NCU04114 – Cytochrome c oxidase subunit 7, mitochondrial, Neurospora crassa

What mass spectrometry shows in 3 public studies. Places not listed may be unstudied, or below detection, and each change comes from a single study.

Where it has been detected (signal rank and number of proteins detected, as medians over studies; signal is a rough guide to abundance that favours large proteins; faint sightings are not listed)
cultured cells  #1100 of 3200 (2 studies, 820 to 1300)
mycelium  #1900 of 3600 (1 study)
conidia  #2100 of 3600 (1 study)